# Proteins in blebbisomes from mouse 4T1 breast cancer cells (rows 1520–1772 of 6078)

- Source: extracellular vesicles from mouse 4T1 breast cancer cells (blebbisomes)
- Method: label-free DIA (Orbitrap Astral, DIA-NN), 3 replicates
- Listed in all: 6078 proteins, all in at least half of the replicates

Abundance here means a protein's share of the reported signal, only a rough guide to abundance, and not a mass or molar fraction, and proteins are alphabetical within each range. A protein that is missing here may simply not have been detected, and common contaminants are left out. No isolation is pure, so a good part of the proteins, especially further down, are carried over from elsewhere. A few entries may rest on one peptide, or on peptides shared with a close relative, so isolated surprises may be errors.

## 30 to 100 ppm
- Alpha/beta hydrolase domain-containing protein 17B (Abhd17b) [Q7M759] [usual location: cell membrane and recycling endosome membrane]
- Acetyl-CoA carboxylase 1 (Acaca) [Q5SWU9] [usual location: cytoplasm and cytosol]
- Tartrate-resistant acid phosphatase type 5 (Acp5) [Q05117] [usual location: lysosome]
- Long-chain-fatty-acid--CoA ligase 1 (Acsl1) [P41216] [usual location: mitochondrion and peroxisome]
- Long-chain-fatty-acid--CoA ligase 5 (Acsl5) [Q8JZR0] [usual location: mitochondrion and endoplasmic reticulum]
- Disintegrin and metalloproteinase domain-containing protein 15 (Adam15) [O88839] [usual location: endomembrane system and cell junction]
- Disintegrin and metalloproteinase domain-containing protein 9 (Adam9) [Q61072] [usual location: cell membrane]
- Alpha-adducin (Add1) [Q9QYC0] [usual location: cytoplasm and cytoskeleton]
- Alcohol dehydrogenase class-3 (Adh5) [P28474] [usual location: cytoplasm]
- 1-acyl-sn-glycerol-3-phosphate acyltransferase delta (Agpat4) [Q8K4X7] [usual location: endoplasmic reticulum]
- Aflatoxin B1 aldehyde reductase member 2 (Akr7a2) [Q8CG76] [usual location: mitochondrion and Golgi]
- Aldehyde dehydrogenase 1A1 (Aldh1a1) [P24549] [usual location: cytoplasm and cytosol]
- Aldehyde dehydrogenase family 3 member A2 (Aldh3a2) [P47740] [usual location: membrane and microsome membrane]
- Dolichyl pyrophosphate Glc1Man9GlcNAc2 alpha-1,3-glucosyltransferase (Alg8) [Q6P8H8] [usual location: endoplasmic reticulum]
- Rabankyrin-5 (Ankfy1) [Q810B6] [usual location: cytoplasm and endosome membrane]
- Mineralization regulator ANKH (Ankh) [Q9JHZ2] [usual location: cell membrane]
- Ankyrin repeat domain-containing protein 17 (Ankrd17) [Q99NH0] [usual location: cytoplasm and nucleus]
- AP-3 complex subunit beta-1 (Ap3b1) [Q9Z1T1] [usual location: cytoplasmic vesicle and clathrin-coated vesicle membrane]
- ADP-ribosylation factor-like protein 3 (Arl3) [Q9WUL7] [usual location: Golgi and cytoplasm]
- ADP-ribosylation factor-like protein 6-interacting protein 1 (Arl6ip1) [Q9JKW0] [usual location: endomembrane system and endoplasmic reticulum]
- Arylsulfatase B (Arsb) [P50429] [usual location: lysosome and cell surface]
- Ankyrin repeat and SOCS box protein 6 (Asb6) [Q91ZU1] [usual location: cytoplasm]
- Phospholipid-transporting ATPase 11C (Atp11c) [Q9QZW0] [usual location: cell membrane and endoplasmic reticulum]
- Polyamine-transporting ATPase 13A3 (Atp13a3) [Q5XF89] [usual location: recycling endosome membrane and early endosome membrane]
- V-type proton ATPase 116 kDa subunit a 2 (Atp6v0a2) [P15920] [usual location: cell membrane and endosome membrane]
- V-type proton ATPase subunit G 1 (Atp6v1g1) [Q9CR51] [usual location: apical cell membrane]
- Probable phospholipid-transporting ATPase IIA (Atp9a) [O70228] [usual location: early endosome membrane and recycling endosome membrane]
- Ataxin-10 (Atxn10) [P28658] [usual location: cytoplasm and perinuclear region]
- Tyrosine-protein kinase receptor UFO (Axl) [Q00993] [usual location: cell membrane]
- Large proline-rich protein BAG6 (Bag6) [Q9Z1R2] [usual location: cytoplasm and cytosol]
- BAR/IMD domain-containing adapter protein 2 (Baiap2) [Q8BKX1] [usual location: cytoplasm and membrane]
- Apoptosis regulator BAX (Bax) [Q07813] [usual location: mitochondrion and cytoplasm]
- B-cell receptor-associated protein 29 (Bcap29) [Q61334] [usual location: endoplasmic reticulum]
- D-beta-hydroxybutyrate dehydrogenase, mitochondrial (Bdh1) [Q80XN0] [usual location: mitochondrion]
- Protein bicaudal D homolog 2 (Bicd2) [Q921C5] [usual location: Golgi and cytoplasm]
- Complement C3 (C3) [P01027] [usual location: secreted and cell surface]
- Peripheral plasma membrane protein CASK (Cask) [O70589] [usual location: nucleus and cytoplasm]
- Caspase-3 (Casp3) [P70677] [usual location: cytoplasm]
- Macrosialin (Cd68) [P31996] [usual location: endosome membrane and lysosome]
- CD81 antigen (Cd81) [P35762] [usual location: cell membrane and basolateral cell membrane]
- Cell surface hyaluronidase (Cemip2) [Q5FWI3] [usual location: cell membrane]
- Centromere-associated protein E (Cenpe) [Q6RT24] [usual location: cytoplasm and cytoskeleton]
- Charged multivesicular body protein 5 (Chmp5) [Q9D7S9] [usual location: cytoplasm and cytosol]
- CDGSH iron-sulfur domain-containing protein 1 (Cisd1) [Q91WS0] [usual location: mitochondrion]
- 2',3'-cyclic-nucleotide 3'-phosphodiesterase (Cnp) [P16330] [usual location: membrane and melanosome]
- Protein canopy homolog 3 (Cnpy3) [Q9DAU1] [usual location: endoplasmic reticulum]
- Bifunctional coenzyme A synthase (Coasy) [Q9DBL7] [usual location: cytoplasm and mitochondrion]
- Collagen alpha-1(XVIII) chain (Col18a1) [P39061] [usual location: secreted and extracellular space]
- Collagen alpha-1(VIII) chain (Col8a1) [Q00780] [usual location: secreted and extracellular space]
- Ubiquinone biosynthesis protein COQ4 homolog, mitochondrial (Coq4) [Q8BGB8] [usual location: mitochondrion]
- Ceruloplasmin (Cp) [Q61147] [usual location: secreted]
- CTD nuclear envelope phosphatase 1 (Ctdnep1) [Q3TP92] [usual location: endoplasmic reticulum and nucleus]
- Drebrin-like protein (Dbnl) [Q62418] [usual location: cytoplasm and cytoskeleton]
- Dynactin subunit 2 (Dctn2) [Q99KJ8] [usual location: cytoplasm and cytoskeleton]
- N(G),N(G)-dimethylarginine dimethylaminohydrolase 1 (Ddah1) [Q9CWS0]
- Sphingolipid delta(4)-desaturase DES1 (Degs1) [O09005] [usual location: mitochondrion and endoplasmic reticulum]
- Derlin-2 (Derl2) [Q8BNI4] [usual location: endoplasmic reticulum]
- D-glutamate cyclase, mitochondrial (Dglucy) [Q8BH86] [usual location: mitochondrion]
- DnaJ homolog subfamily A member 2 (Dnaja2) [Q9QYJ0] [usual location: membrane]
- DnaJ homolog subfamily C member 3 (Dnajc3) [Q91YW3] [usual location: endoplasmic reticulum]
- DnaJ homolog subfamily C member 5 (Dnajc5) [P60904] [usual location: cytoplasm and cytosol]
- Aspartyl aminopeptidase (Dnpep) [Q9Z2W0] [usual location: cytoplasm]
- Dedicator of cytokinesis protein 5 (Dock5) [B2RY04] [usual location: cytoplasm and cell membrane]
- Dipeptidyl peptidase 3 (Dpp3) [Q99KK7] [usual location: cytoplasm and cytosol]
- Developmentally-regulated GTP-binding protein 2 (Drg2) [Q9QXB9] [usual location: nucleus and cytoplasm]
- Dystonin (Dst) [Q91ZU6] [usual location: cytoplasm and cytoskeleton]
- Deoxyuridine 5'-triphosphate nucleotidohydrolase (Dut) [Q9CQ43] [usual location: nucleus]
- Delta(3,5)-Delta(2,4)-dienoyl-CoA isomerase, mitochondrial (Ech1) [O35459] [usual location: mitochondrion and peroxisome]
- Eukaryotic translation elongation factor 1 epsilon-1 (Eef1e1) [Q9D1M4] [usual location: cytoplasm and nucleus]
- Protein EFR3 homolog A (Efr3a) [Q8BG67] [usual location: cell membrane and cytoplasm]
- Eukaryotic translation initiation factor 3 subunit G (Eif3g) [Q9Z1D1] [usual location: cytoplasm and nucleus]
- Eukaryotic translation initiation factor 3 subunit J-A (Eif3j1) [Q3UGC7] [usual location: cytoplasm]
- Eukaryotic translation initiation factor 5 (Eif5) [P59325] [usual location: cytoplasm]
- Zinc phosphodiesterase ELAC protein 2 (Elac2) [Q80Y81] [usual location: mitochondrion and nucleus]
- ER membrane protein complex subunit 10 (Emc10) [Q3TAS6] [usual location: secreted and endoplasmic reticulum]
- Beta-enolase (Eno3) [P21550] [usual location: cytoplasm]
- Epoxide hydrolase 1 (Ephx1) [Q9D379] [usual location: microsome membrane and endoplasmic reticulum]
- Erbin (Erbin) [Q80TH2] [usual location: cell junction and hemidesmosome]
- Ergosterol biosynthetic protein 28 homolog (Erg28) [Q9ERY9] [usual location: endoplasmic reticulum]
- Endoplasmic reticulum-Golgi intermediate compartment protein 3 (Ergic3) [Q9CQE7] [usual location: endoplasmic reticulum and Golgi]
- Tissue factor (F3) [P20352] [usual location: membrane]
- Phenylalanine--tRNA ligase alpha subunit (Farsa) [Q8C0C7] [usual location: cytoplasm]
- FAST kinase domain-containing protein 2, mitochondrial (Fastkd2) [Q922E6] [usual location: mitochondrion]
- rRNA 2'-O-methyltransferase fibrillarin (Fbl) [P35550] [usual location: nucleus and nucleolus]
- Fibulin-2 (Fbln2) [P37889] [usual location: secreted and extracellular space]
- Ferredoxin-2, mitochondrial (Fdx2) [Q9CPW2] [usual location: mitochondrion]
- Ferrochelatase, mitochondrial (Fech) [P22315] [usual location: mitochondrion]
- Peptidyl-prolyl cis-trans isomerase FKBP9 (Fkbp9) [Q9Z247] [usual location: endoplasmic reticulum]
- Protein flightless-1 homolog (Flii) [Q9JJ28] [usual location: nucleus and cytoplasm]
- Frizzled-2 (Fzd2) [Q9JIP6] [usual location: membrane and cell membrane]
- Galactocerebrosidase (Galc) [P54818] [usual location: lysosome]
- Polypeptide N-acetylgalactosaminyltransferase 3 (Galnt3) [P70419] [usual location: Golgi]
- Gap junction beta-3 protein (Gjb3) [P28231] [usual location: cell membrane and cell junction]
- Glypican-1 (Gpc1) [Q9QZF2] [usual location: cell membrane and endosome]
- Phospholipid hydroperoxide glutathione peroxidase GPX4 (Gpx4) [O70325] [usual location: mitochondrion and cytoplasm]
- Glutamate receptor ionotropic, NMDA 3B (Grin3b) [Q91ZU9] [usual location: cell membrane and postsynaptic cell membrane]
- Glutathione S-transferase A4 (Gsta4) [P24472] [usual location: cytoplasm]
- Very-long-chain (3R)-3-hydroxyacyl-CoA dehydratase 2 (Hacd2) [Q9D3B1] [usual location: endoplasmic reticulum]
- 3-hydroxyisobutyryl-CoA hydrolase, mitochondrial (Hibch) [Q8QZS1] [usual location: mitochondrion]
- Hydroxymethylglutaryl-CoA lyase, mitochondrial (Hmgcl) [P38060] [usual location: mitochondrion and peroxisome]
- Heterogeneous nuclear ribonucleoprotein A3 (Hnrnpa3) [Q8BG05] [usual location: nucleus]
- Hippocalcin-like protein 1 (Hpcal1) [P62748] [usual location: membrane]
- Inactive hydroxysteroid dehydrogenase-like protein 1 (Hsdl1) [Q8BTX9] [usual location: mitochondrion]
- E3 ubiquitin-protein ligase HUWE1 (Huwe1) [Q7TMY8] [usual location: cytoplasm and nucleus]
- Isopentenyl-diphosphate Delta-isomerase 1 (Idi1) [P58044] [usual location: peroxisome]
- Interferon-induced transmembrane protein 2 (Ifitm2) [Q99J93] [usual location: cell membrane and lysosome]
- Interferon gamma receptor 1 (Ifngr1) [P15261] [usual location: cell membrane]
- Insulin-like growth factor-binding protein 7 (Igfbp7) [Q61581] [usual location: secreted]
- Keratinocyte-associated transmembrane protein 2 (Kct2) [Q8K201] [usual location: membrane]
- 3-ketodihydrosphingosine reductase (Kdsr) [Q6GV12] [usual location: endoplasmic reticulum]
- KH domain-containing, RNA-binding, signal transduction-associated protein 1 (Khdrbs1) [Q60749] [usual location: nucleus and cytoplasm]
- Importin subunit alpha-3 (Kpna4) [O35343] [usual location: cytoplasm and nucleus]
- Ladinin-1 (Lad1) [P57016] [usual location: secreted and extracellular space]
- Laminin subunit gamma-2 (Lamc2) [Q61092] [usual location: secreted and extracellular space]
- Ragulator complex protein LAMTOR4 (Lamtor4) [Q8CF66] [usual location: lysosome]
- VIP36-like protein (Lman2l) [P59481] [usual location: endoplasmic reticulum and Golgi]
- Lysophospholipid acyltransferase 5 (Lpcat3) [Q91V01] [usual location: endoplasmic reticulum]
- Acyl-CoA:lysophosphatidylglycerol acyltransferase 1 (Lpgat1) [Q91YX5] [usual location: endoplasmic reticulum]
- Leucine-rich repeats and immunoglobulin-like domains protein 1 (Lrig1) [P70193] [usual location: cell membrane]
- Prolow-density lipoprotein receptor-related protein 1 (Lrp1) [Q91ZX7] [usual location: cell membrane and membrane]
- Leucine-rich repeat-containing protein 40 (Lrrc40) [Q9CRC8]
- U6 snRNA-associated Sm-like protein LSm3 (Lsm3) [P62311] [usual location: nucleus]
- Core histone macro-H2A.1 (Macroh2a1) [Q9QZQ8] [usual location: nucleus and chromosome]
- m-AAA protease-interacting protein 1, mitochondrial (Maip1) [Q8BHE8] [usual location: mitochondrion]
- Mitochondrial assembly of ribosomal large subunit protein 1 (Malsu1) [Q9CWV0] [usual location: mitochondrion]
- Alpha-mannosidase 2 (Man2a1) [P27046] [usual location: Golgi]
- Lysosomal alpha-mannosidase (Man2b1) [O09159] [usual location: lysosome]
- Microtubule-associated protein 1 light chain 3 beta (Map1lc3b) [Q9CQV6] [usual location: cytoplasmic vesicle and autophagosome membrane]
- Mitogen-activated protein kinase kinase kinase kinase 4 (Map4k4) [P97820] [usual location: cytoplasm]
- Methionine--tRNA ligase, cytoplasmic (Mars1) [Q68FL6] [usual location: cytoplasm and cytosol]
- Methionine--tRNA ligase, mitochondrial (Mars2) [Q499X9] [usual location: mitochondrion]
- Malonyl-CoA-acyl carrier protein transacylase, mitochondrial (Mcat) [Q8R3F5] [usual location: mitochondrion]
- Alpha-1,3-mannosyl-glycoprotein 2-beta-N-acetylglucosaminyltransferase (Mgat1) [P27808] [usual location: Golgi and cytoplasm]
- Alpha-1,6-mannosyl-glycoprotein 2-beta-N-acetylglucosaminyltransferase (Mgat2) [Q921V5] [usual location: Golgi]
- Misshapen-like kinase 1 (Mink1) [Q9JM52] [usual location: cytoplasm and postsynaptic density]
- ER membrane protein complex subunit 5 (Mmgt1) [Q8K273] [usual location: endoplasmic reticulum and Golgi]
- MOB-like protein phocein (Mob4) [Q6PEB6] [usual location: cytoplasm and perinuclear region]
- Putative helicase MOV-10 (Mov10) [P23249] [usual location: cytoplasm and p-body]
- Large ribosomal subunit protein uL3m (Mrpl3) [Q99N95] [usual location: mitochondrion]
- Small ribosomal subunit protein uS11m (Mrps11) [Q9DCA2] [usual location: mitochondrion]
- Small ribosomal subunit protein uS7m (Mrps7) [Q80X85] [usual location: mitochondrion]
- Translation initiation factor IF-2, mitochondrial (Mtif2) [Q91YJ5] [usual location: mitochondrion]
- Murinoglobulin-1 (Mug1) [P28665] [usual location: secreted]
- Unconventional myosin-Va (Myo5a) [Q99104]
- Unconventional myosin-VI (Myo6) [Q64331] [usual location: Golgi and nucleus]
- N-alpha-acetyltransferase 50 (Naa50) [Q6PGB6] [usual location: cytoplasm and nucleus]
- NAD kinase 2, mitochondrial (Nadk2) [Q8C5H8] [usual location: mitochondrion]
- NEDD4 family-interacting protein 1 (Ndfip1) [Q8R0W6] [usual location: endosome membrane and Golgi]
- NADH dehydrogenase [ubiquinone] 1 alpha subcomplex subunit 7 (Ndufa7) [Q9Z1P6] [usual location: mitochondrion]
- NADH dehydrogenase [ubiquinone] 1 alpha subcomplex assembly factor 3 (Ndufaf3) [Q9JKL4] [usual location: nucleus and mitochondrion]
- NADH dehydrogenase [ubiquinone] 1 alpha subcomplex assembly factor 4 (Ndufaf4) [Q9D1H6] [usual location: mitochondrion and membrane]
- Protein arginine methyltransferase NDUFAF7, mitochondrial (Ndufaf7) [Q9CWG8] [usual location: mitochondrion]
- NADH dehydrogenase [ubiquinone] iron-sulfur protein 6, mitochondrial (Ndufs6) [P52503] [usual location: mitochondrion]
- E3 ubiquitin-protein ligase NEDD4-like (Nedd4l) [Q8CFI0] [usual location: cytoplasm and Golgi]
- Nuclear factor 1 X-type (Nfix) [P70257] [usual location: nucleus]
- Nucleoside diphosphate kinase 6 (Nme6) [O88425]
- Glycylpeptide N-tetradecanoyltransferase 1 (Nmt1) [O70310] [usual location: cytoplasm and cytosol]
- Nucleolar and coiled-body phosphoprotein 1 (Nolc1) [E9Q5C9] [usual location: nucleus and nucleolus]
- Nurim (Nrm) [Q8VC65] [usual location: nucleus]
- Vesicle-fusing ATPase (Nsf) [P46460] [usual location: cytoplasm]
- NSFL1 cofactor p47 (Nsfl1c) [Q9CZ44] [usual location: nucleus and Golgi]
- Nucleobindin-1 (Nucb1) [Q02819] [usual location: Golgi and cytoplasm]
- Nuclear pore complex protein Nup155 (Nup155) [Q99P88] [usual location: nucleus and nuclear pore complex]
- Nuclear pore complex protein Nup214 (Nup214) [Q80U93] [usual location: nucleus and nuclear pore complex]
- Oxidoreductase NAD-binding domain-containing protein 1 (Oxnad1) [Q8VE38]
- 4'-phosphopantetheine phosphatase (Pank4) [Q80YV4] [usual location: cytoplasm]
- Partitioning defective 3 homolog (Pard3) [Q99NH2] [usual location: cytoplasm and endomembrane system]
- Partitioning defective 6 homolog beta (Pard6b) [Q9JK83] [usual location: cytoplasm and cell membrane]
- Propionyl-CoA carboxylase beta chain, mitochondrial (Pccb) [Q99MN9] [usual location: mitochondrion]
- 28 kDa heat- and acid-stable phosphoprotein (Pdap1) [Q3UHX2]
- 2',5'-phosphodiesterase 12 (Pde12) [Q3TIU4] [usual location: mitochondrion]
- Peptide deformylase, mitochondrial (Pdf) [S4R2K0] [usual location: mitochondrion]
- Peroxisomal membrane protein PEX14 (Pex14) [Q9R0A0] [usual location: peroxisome]
- Prefoldin subunit 1 (Pfdn1) [Q9CWM4]
- ATP-dependent 6-phosphofructokinase, platelet type (Pfkp) [Q9WUA3] [usual location: cytoplasm]
- GPI-anchor transamidase component PIGU (Pigu) [Q8K358] [usual location: endoplasmic reticulum]
- Phosphatidylinositol transfer protein alpha isoform (Pitpna) [P53810] [usual location: cytoplasm and nucleus]
- Serine/threonine-protein kinase PLK1 (Plk1) [Q07832] [usual location: nucleus and chromosome]
- Procollagen-lysine,2-oxoglutarate 5-dioxygenase 2 (Plod2) [Q9R0B9] [usual location: rough endoplasmic reticulum membrane]
- Pyridoxal phosphate homeostasis protein (Plpbp) [Q9Z2Y8]
- Protein O-linked-mannose beta-1,4-N-acetylglucosaminyltransferase 2 (Pomgnt2) [Q8BW41] [usual location: endoplasmic reticulum]
- Protoporphyrinogen oxidase (Ppox) [P51175] [usual location: mitochondrion]
- Serine/threonine-protein phosphatase PP1-beta catalytic subunit (Ppp1cb) [P62141] [usual location: cytoplasm and nucleus]
- Serine/threonine-protein phosphatase 2A 55 kDa regulatory subunit B alpha isoform (Ppp2r2a) [Q6P1F6]
- Serine/threonine-protein phosphatase 6 regulatory subunit 3 (Ppp6r3) [Q922D4] [usual location: cytoplasm and nucleus]
- 5'-AMP-activated protein kinase catalytic subunit alpha-1 (Prkaa1) [Q5EG47] [usual location: cytoplasm and nucleus]
- Proline dehydrogenase 1, mitochondrial (Prodh) [Q9WU79] [usual location: mitochondrion]
- 26S proteasome non-ATPase regulatory subunit 4 (Psmd4) [O35226]
- Focal adhesion kinase 1 (Ptk2) [P34152] [usual location: cell junction and focal adhesion]
- Receptor-type tyrosine-protein phosphatase alpha (Ptpra) [P18052] [usual location: cell membrane and cell junction]
- Receptor-type tyrosine-protein phosphatase kappa (Ptprk) [P35822] [usual location: membrane]
- Pseudouridylate synthase 1 homolog (Pus1) [Q9WU56] [usual location: nucleus and cytoplasm]
- Glutamyl-tRNA(Gln) amidotransferase subunit A, mitochondrial (Qrsl1) [Q9CZN8] [usual location: mitochondrion]
- Retinoic acid early-inducible protein 1-gamma (Raet1c) [O08604] [usual location: cell membrane]
- Ras-related protein Ral-A (Rala) [P63321] [usual location: cell membrane and cleavage furrow]
- Protein RCC2 (Rcc2) [Q8BK67] [usual location: nucleus and nucleolus]
- Reticulophagy regulator 3 (Retreg3) [Q9CQV4] [usual location: endoplasmic reticulum]
- Protein XRP2 (Rp2) [Q9EPK2] [usual location: cell membrane and cell projection]
- Large ribosomal subunit protein eL21 (Rpl21) [O09167] [usual location: cytoplasm and cytosol]
- Large ribosomal subunit protein eL24 (Rpl24) [Q8BP67] [usual location: cytoplasm]
- Small ribosomal subunit protein eS21 (Rps21) [Q9CQR2] [usual location: cytoplasm and cytosol]
- Ribosomal protein S6 kinase alpha-3 (Rps6ka3) [P18654] [usual location: nucleus and cytoplasm]
- Ras-related GTP-binding protein C (Rragc) [Q99K70] [usual location: cytoplasm and nucleus]
- Ribonucleoside-diphosphate reductase subunit M2 (Rrm2) [P11157] [usual location: cytoplasm and nucleus]
- Ribosomal RNA processing protein 1 homolog A (Rrp1) [P56183] [usual location: nucleus and nucleolus]
- RWD domain-containing protein 1 (Rwdd1) [Q9CQK7]
- Secretory carrier-associated membrane protein 2 (Scamp2) [Q9ERN0] [usual location: Golgi and recycling endosome membrane]
- Stearoyl-CoA desaturase 2 (Scd2) [P13011] [usual location: endoplasmic reticulum and microsome membrane]
- Plasminogen activator inhibitor 1 (Serpine1) [P22777] [usual location: secreted]
- Adapter Sh3bgrl (Sh3bgrl) [Q9JJU8] [usual location: cytoplasm and cytosol]
- SID1 transmembrane family member 2 (Sidt2) [Q8CIF6] [usual location: lysosome and cell membrane]
- Mitochondrial carnitine/acylcarnitine carrier protein (Slc25a20) [Q9Z2Z6] [usual location: mitochondrion]
- Proton-coupled zinc antiporter SLC30A1 (Slc30a1) [Q60738] [usual location: cell membrane and basolateral cell membrane]
- Proton-coupled zinc antiporter SLC30A9, mitochondrial (Slc30a9) [Q5IRJ6] [usual location: mitochondrion and nucleus]
- Solute carrier family 35 member F6 (Slc35f6) [Q8VE96] [usual location: mitochondrion and lysosome]
- Sodium-coupled neutral amino acid symporter 2 (Slc38a2) [Q8CFE6] [usual location: cell membrane]
- Sodium-dependent multivitamin transporter (Slc5a6) [Q5U4D8] [usual location: cell membrane and apical cell membrane]
- STE20-like serine/threonine-protein kinase (Slk) [O54988] [usual location: cytoplasm]
- FACT complex subunit SSRP1 (Ssrp1) [Q08943] [usual location: nucleus and chromosome]
- Syntaxin-7 (Stx7) [O70439] [usual location: early endosome membrane]
- Syntaxin-binding protein 5 (Stxbp5) [Q8K400] [usual location: cytoplasm and cell membrane]
- Activated RNA polymerase II transcriptional coactivator p15 (Sub1) [P11031] [usual location: nucleus]
- E3 ubiquitin-protein ligase synoviolin (Syvn1) [Q9DBY1] [usual location: endoplasmic reticulum]
- Antigen peptide transporter 1 (Tap1) [P21958] [usual location: endoplasmic reticulum]
- Transmembrane anterior posterior transformation protein 1 (Tapt1) [Q4VBD2] [usual location: cytoplasm and cytoskeleton]
- TAR DNA-binding protein 43 (Tardbp) [Q921F2] [usual location: nucleus and cytoplasm]
- TBC1 domain family member 15 (Tbc1d15) [Q9CXF4] [usual location: cytoplasm]
- Transmembrane protein 176A (Tmem176a) [Q9DCS1] [usual location: membrane]
- Transmembrane protein 214 (Tmem214) [Q8BM55] [usual location: endoplasmic reticulum]
- Tumor necrosis factor receptor superfamily member 12A (Tnfrsf12a) [Q9CR75] [usual location: membrane]
- Toll-interacting protein (Tollip) [Q9QZ06] [usual location: cytoplasm and endosome]
- Mitochondrial import receptor subunit TOM70 (Tomm70) [Q9CZW5] [usual location: mitochondrion]
- DNA topoisomerase 2-alpha (Top2a) [Q01320] [usual location: cytoplasm and nucleus]
- Tripeptidyl-peptidase 2 (Tpp2) [Q64514] [usual location: cytoplasm and nucleus]
- tRNA (guanine(26)-N(2))-dimethyltransferase (Trmt1) [Q3TX08] [usual location: mitochondrion and nucleus]
- Tetraspanin-14 (Tspan14) [Q8QZY6] [usual location: cell membrane]
- Tetraspanin-4 (Tspan4) [Q9DCK3] [usual location: membrane]
- Tubulin gamma-1 chain (Tubg1) [P83887] [usual location: cytoplasm and cytoskeleton]
- Thioredoxin domain-containing protein 9 (Txndc9) [Q9CQ79] [usual location: cytoplasm and nucleus]
- Ubiquitin-conjugating enzyme E2 C (Ube2c) [Q9D1C1]
- Protein unc-80 homolog (Unc80) [Q8BLN6] [usual location: cell membrane and cell projection]
- Ubiquinol-cytochrome c reductase complex assembly factor 4 (Uqcc4) [Q6RUT7] [usual location: mitochondrion]
- Intermembrane lipid transfer protein VPS13C (Vps13c) [Q8BX70] [usual location: mitochondrion and lipid droplet]
- Vacuolar protein sorting-associated protein 29 (Vps29) [Q9QZ88] [usual location: cytoplasm and membrane]
- Vesicle transport through interaction with t-SNAREs homolog 1B (Vti1b) [O88384] [usual location: early endosome membrane and late endosome membrane]
- von Willebrand factor A domain-containing protein 5A (Vwa5a) [Q99KC8]
- Tryptophan--tRNA ligase, cytoplasmic (Wars1) [P32921] [usual location: cytoplasm]
- WASH complex subunit 4 (Washc4) [Q3UMB9] [usual location: early endosome]
- WASH complex subunit 5 (Washc5) [Q8C2E7] [usual location: cytoplasm and cytosol]
- Actin nucleation-promoting factor WASL (Wasl) [Q91YD9] [usual location: cytoplasm and cytoskeleton]
- Xaa-Pro aminopeptidase 1 (Xpnpep1) [Q6P1B1] [usual location: cytoplasm and cytosol]
- Xaa-Pro aminopeptidase 3 (Xpnpep3) [B7ZMP1] [usual location: mitochondrion and cytoplasm]
- Zinc finger homeobox protein 4 (Zfhx4) [Q9JJN2] [usual location: nucleus]